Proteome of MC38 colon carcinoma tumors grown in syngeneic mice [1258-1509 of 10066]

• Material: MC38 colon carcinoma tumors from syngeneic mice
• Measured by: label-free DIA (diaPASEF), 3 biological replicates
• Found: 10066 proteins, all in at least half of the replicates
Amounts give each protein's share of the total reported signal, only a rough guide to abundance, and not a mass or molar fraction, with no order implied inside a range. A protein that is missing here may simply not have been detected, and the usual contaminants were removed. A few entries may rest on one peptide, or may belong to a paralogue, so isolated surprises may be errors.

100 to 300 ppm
Aladin (Aaas); ATP-binding cassette sub-family B member 6 (Abcb6); ATP-binding cassette sub-family F member 2 (Abcf2); Cytoplasmic aconitate hydratase (Aco1); Long-chain-fatty-acid--CoA ligase 4 (Acsl4); Beta-actin-like protein 2 (Actbl2); Alpha-actinin-3 (Actn3); ADP-dependent glucokinase (Adpgk); Adenylate kinase 4, mitochondrial (Ak4); Dolichyl-phosphate beta-glucosyltransferase (Alg5); AP-3 complex subunit beta-1 (Ap3b1); AP-3 complex subunit delta-1 (Ap3d1).
MICOS complex subunit Mic27 (Apool); Arpin (Arpin); Adipocyte-related X-chromosome expressed sequence 1 (Arxes1/Arxes2); Atlastin-3 (Atl3); ATP synthase F(0) complex subunit k, mitochondrial (Atp5mk); V-type proton ATPase subunit F (Atp6v1f); BAG family molecular chaperone regulator 2 (Bag2); Myc box-dependent-interacting protein 1 (Bin1); Biliverdin reductase A (Blvra); Ribosome biogenesis protein BOP1 (Bop1); Complement C1q subcomponent subunit B (C1qb); Calcium/calmodulin-dependent protein kinase type II subunit beta (Camk2b).
Cell division cycle and apoptosis regulator protein 1 (Ccar1); H-2 class II histocompatibility antigen gamma chain (Cd74); Cell division cycle 5-like protein (Cdc5l); Calcineurin B homologous protein 1 (Chp1); Chloride intracellular channel protein 4 (Clic4); ATP-dependent Clp protease proteolytic subunit, mitochondrial (Clpp); ATP-dependent clpX-like chaperone, mitochondrial (Clpx); Clathrin light chain B (Cltb); CCHC-type zinc finger nucleic acid binding protein (Cnbp); Collagen alpha-1(V) chain (Col5a1); Catechol O-methyltransferase domain-containing protein 1 (Comtd1); Copine-1 (Cpne1).
Casein kinase II subunit alpha (Csnk2a1); Cleavage stimulation factor subunit 2 (Cstf2); CTP synthase 2 (Ctps2); Lysosomal protective protein (Ctsa); DAZ-associated protein 1 (Dazap1); Acyl-CoA-binding protein (Dbi); Dynactin subunit 2 (Dctn2); ATP-dependent RNA helicase DDX1 (Ddx1); ATP-dependent RNA helicase DDX24 (Ddx24); Probable ATP-dependent RNA helicase DDX27 (Ddx27); Probable ATP-dependent RNA helicase DDX47 (Ddx47); Protein DEK (Dek).
Dihydroorotate dehydrogenase (quinone), mitochondrial (Dhodh); Dehydrogenase/reductase SDR family member 7B (Dhrs7b); DnaJ homolog subfamily B member 1 (Dnajb1); DnaJ homolog subfamily C member 7 (Dnajc7); DNA (cytosine-5)-methyltransferase 1 (Dnmt1); Proteasome adapter and scaffold protein ECM29 (Ecpas); EH domain-containing protein 4 (Ehd4); Eukaryotic translation initiation factor 1 (Eif1); Eukaryotic translation initiation factor 2A (Eif2a); Eukaryotic translation initiation factor 2 subunit 2 (Eif2s2); Eukaryotic translation initiation factor 5B (Eif5b); Endosome/lysosome-associated apoptosis and autophagy regulator 1 (Elapor1).
ER membrane protein complex subunit 4 (Emc4); ER membrane protein complex subunit 6 (Emc6); Endoplasmic reticulum membrane protein complex subunit 7 (Emc7); Ectonucleoside triphosphate diphosphohydrolase 1 (Entpd1); Endoplasmic reticulum metallopeptidase 1 (Ermp1); Electron transfer flavoprotein-ubiquinone oxidoreductase, mitochondrial (Etfdh); Coagulation factor XIII A chain (F13a1); Fatty acid-binding protein, heart (Fabp3); Fatty acid-binding protein, adipocyte (Fabp4); FAS-associated factor 2 (Faf2); Protein FAM98B (Fam98b); High affinity immunoglobulin gamma Fc receptor I (Fcgr1).
IgG receptor FcRn large subunit p51 (Fcgrt); Fibrinogen alpha chain (Fga); Fibrinogen beta chain (Fgb); Peptidyl-prolyl cis-trans isomerase FKBP3 (Fkbp3); Flotillin-1 (Flot1); Far upstream element-binding protein 1 (Fubp1); Polypeptide N-acetylgalactosaminyltransferase 11 (Galnt11); N-acetylgalactosaminyltransferase 7 (Galnt7); Guanine deaminase (Gda); Elongation factor G, mitochondrial (Gfm1); Glutaredoxin-related protein 5, mitochondrial (Glrx5); COP9 signalosome complex subunit 1 (Gps1).
Alanine aminotransferase 2 (Gpt2); Growth factor receptor-bound protein 2 (Grb2); Glyoxylate reductase/hydroxypyruvate reductase (Grhpr); Glutathione reductase, mitochondrial (Gsr); General transcription factor II-I (Gtf2i); GTP-binding protein 4 (Gtpbp4); H-2 class II histocompatibility antigen, A-D alpha chain (H2-Aa); Hydroxyacyl-coenzyme A dehydrogenase, mitochondrial (Hadh); Host cell factor 1 (Hcfc1); Hepatoma-derived growth factor-related protein 2 (Hdgfl2); 3-hydroxyisobutyrate dehydrogenase, mitochondrial (Hibadh); HIG1 domain family member 1A, mitochondrial (Higd1a).
Hexokinase-2 (Hk2); Heterochromatin protein 1-binding protein 3 (Hp1bp3); Heat shock 70 kDa protein 13 (Hspa13); Serine protease HTRA2, mitochondrial (Htra2); Ig gamma-1 chain C region secreted form (Ighg1); Immunoglobulin heavy constant gamma 2B (Ighg2b); U3 small nucleolar ribonucleoprotein protein IMP4 (Imp4); Importin-9 (Ipo9); Integrin alpha-5 (Itga5); Integrin alpha-V (Itgav); Keratin, type I cytoskeletal 19 (Krt19); Kinectin (Ktn1).
Mitochondrial proton/calcium exchanger protein (Letm1); Lysophosphatidylcholine acyltransferase 2 (Lpcat2); U6 snRNA-associated Sm-like protein LSm8 (Lsm8); Luc7-like protein 3 (Luc7l3); Acyl-protein thioesterase 1 (Lypla1); Cation-dependent mannose-6-phosphate receptor (M6pr); Mitotic spindle assembly checkpoint protein MAD2A (Mad2l1); Microtubule-associated protein 1B (Map1b); Microtubule-associated protein RP/EB family member 1 (Mapre1); S-adenosylmethionine synthase isoform type-2 (Mat2a); Cell surface glycoprotein MUC18 (Mcam); Calcium uniporter protein, mitochondrial (Mcu).
Meprin A subunit beta (Mep1b); Mixed lineage kinase domain-like protein (Mlkl); Motile sperm domain-containing protein 2 (Mospd2); Putative helicase MOV-10 (Mov10); 55 kDa erythrocyte membrane protein (Mpp1); Large ribosomal subunit protein bL21m (Mrpl21); Large ribosomal subunit protein mL46 (Mrpl46); Small ribosomal subunit protein mS34 (Mrps34); Small ribosomal subunit protein bS6m (Mrps6); Small ribosomal subunit protein uS9m (Mrps9); DNA mismatch repair protein Msh6 (Msh6); Mitochondrial amidoxime reducing component 2 (Mtarc2).
Bifunctional methylenetetrahydrofolate dehydrogenase/cyclohydrolase, mitochondrial (Mthfd2); Murinoglobulin-1 (Mug1); Myosin-14 (Myh14); Unconventional myosin-Ie (Myo1e); NEDD8-activating enzyme E1 regulatory subunit (Nae1); Alpha-N-acetylgalactosaminidase (Naga); Gamma-soluble NSF attachment protein (Napg); BOS complex subunit NCLN (Ncln); NADH dehydrogenase [ubiquinone] 1 beta subcomplex subunit 11, mitochondrial (Ndufb11); NADH dehydrogenase [ubiquinone] 1 beta subcomplex subunit 4 (Ndufb4); NADH dehydrogenase [ubiquinone] 1 beta subcomplex subunit 6 (Ndufb6); NADH dehydrogenase [ubiquinone] 1 beta subcomplex subunit 8, mitochondrial (Ndufb8).
Nestin (Nes); H/ACA ribonucleoprotein complex subunit 2 (Nhp2); MKI67 FHA domain-interacting nucleolar phosphoprotein (Nifk); N-myc-interactor (Nmi); Nucleolar protein 11 (Nol11); Nucleolar and coiled-body phosphoprotein 1 (Nolc1); Nuclear protein localization protein 4 homolog (Nploc4); Sterol-4-alpha-carboxylate 3-dehydrogenase, decarboxylating (Nsdhl); Cleavage and polyadenylation specificity factor subunit 5 (Nudt21); Nuclear pore complex protein Nup98-Nup96 (Nup98); OCIA domain-containing protein 1 (Ociad1); Dynamin-like GTPase OPA1, mitochondrial (Opa1).
P2X purinoceptor 7 (P2rx7); Protein kinase C and casein kinase substrate in neurons protein 2 (Pacsin2); Serine/threonine-protein kinase PAK 2 (Pak2); Propionyl-CoA carboxylase beta chain, mitochondrial (Pccb); Protein-L-isoaspartate(D-aspartate) O-methyltransferase (Pcmt1); Sister chromatid cohesion protein PDS5 homolog A (Pds5a); Pyridoxal-dependent decarboxylase domain-containing protein 1 (Pdxdc1); Prefoldin subunit 6 (Pfdn6); ATP-dependent 6-phosphofructokinase, muscle type (Pfkm); Serine/threonine-protein phosphatase PGAM5, mitochondrial (Pgam5); 6-phosphogluconolactonase (Pgls); Glycerol-3-phosphate phosphatase (Pgp).
PHD finger-like domain-containing protein 5A (Phf5a); Phosphatidylinositol transfer protein beta isoform (Pitpnb); Phospholipase A-2-activating protein (Plaa); Plastin-3 (Pls3); Pinin (Pnn); RNA-binding protein PNO1 (Pno1); Protein phosphatase 3 catalytic subunit alpha (Ppp3ca); Lysosomal Pro-X carboxypeptidase (Prcp); Protein kinase C delta type (Prkcd); Protein arginine N-methyltransferase 5 (Prmt5); Pre-mRNA-processing factor 6 (Prpf6); Proteasome subunit alpha type-2 (Psma2).
Serine/threonine-protein phosphatase 2A activator (Ptpa); Transcriptional regulator protein Pur-beta (Purb); Peroxidasin homolog (Pxdn); KH domain-containing RNA-binding protein QKI (Qki); Ras-related protein Rab-21 (Rab21); Ras-related protein Rab-22A (Rab22a); Ras-related protein Rab-8B (Rab8b); Ras-related protein Rab-9A (Rab9a); Ras-related C3 botulinum toxin substrate 2 (Rac2); UV excision repair protein RAD23 homolog A (Rad23a); mRNA export factor (Rae1); Ras-related protein Rap-2a (Rap2a).
RNA binding protein fox-1 homolog 2 (Rbfox2); RNA-binding protein 14 (Rbm14); RNA-binding protein 39 (Rbm39); Reticulocalbin-3 (Rcn3); E3 ubiquitin-protein ligase RNF213 (Rnf213); Replication protein A 70 kDa DNA-binding subunit (Rpa1); Large ribosomal subunit protein eL38 (Rpl38); U3 small nucleolar RNA-interacting protein 2 (Rrp9); SUMO-activating enzyme subunit 1 (Sae1); Scaffold attachment factor B1 (Safb); Succinate dehydrogenase [ubiquinone] cytochrome b small subunit, mitochondrial (Sdhd); Protein transport protein Sec23B (Sec23b).
Septin-2 (Septin2); Serine protease inhibitor A3N (Serpina3n); Leukocyte elastase inhibitor A (Serpinb1a); Mitochondrial glutamate carrier 1 (Slc25a22); SRA stem-loop-interacting RNA-binding protein, mitochondrial (Slirp); Structural maintenance of chromosomes protein 1A (Smc1a); U2 small nuclear ribonucleoprotein B'' (Snrpb2); Sorting nexin-15 (Snx15); Sorting nexin-6 (Snx6); Sorting nexin-9 (Snx9); Signal peptidase complex subunit 1 (Spcs1); Spectrin beta chain, erythrocytic (Sptb).
FACT complex subunit SSRP1 (Ssrp1); Stromal interaction molecule 1 (Stim1); Dolichyl-diphosphooligosaccharide--protein glycosyltransferase subunit STT3B (Stt3b); Succinate--CoA ligase [GDP-forming] subunit beta, mitochondrial (Suclg2); Protein SGT1 homolog (Sugt1); FACT complex subunit SPT16 (Supt16h); Tubulin-specific chaperone A (Tbca); Transducin beta-like protein 3 (Tbl3); Transcription elongation regulator 1 (Tcerg1); THO complex subunit 1 (Thoc1); THO complex subunit 2 (Thoc2); Thyroid hormone receptor-associated protein 3 (Thrap3).
Mitochondrial import inner membrane translocase subunit Tim13 (Timm13); Mitochondrial import inner membrane translocase subunit TIM44 (Timm44); Transmembrane emp24 domain-containing protein 2 (Tmed2); Transmembrane protein 214 (Tmem214); Protein O-mannosyl-transferase TMTC3 (Tmtc3); Protein disulfide-isomerase TMX3 (Tmx3); Tumor protein D54 (Tpd52l2); Transformer-2 protein homolog alpha (Tra2a); CCA tRNA nucleotidyltransferase 1, mitochondrial (Trnt1); Tubulin--tyrosine ligase-like protein 12 (Ttll12); Tubulin beta-3 chain (Tubb3); U2 snRNP-associated SURP motif-containing protein (U2surp).
UDP-glucuronosyltransferase 1A7 (Ugt1a7); Cytochrome b-c1 complex subunit 9 (Uqcr10); Cytochrome b-c1 complex subunit 6, mitochondrial (Uqcrh); U3 small nucleolar RNA-associated protein 18 homolog (Utp18); Small subunit processome component 20 homolog (Utp20); Vesicle-associated membrane protein 8 (Vamp8); Tryptophan--tRNA ligase, mitochondrial (Wars2); WD repeat-containing protein 75 (Wdr75); Exportin-1 (Xpo1); X-ray repair cross-complementing protein 5 (Xrcc5); Protein YIPF5 (Yipf5); CAAX prenyl protease 1 homolog (Zmpste24).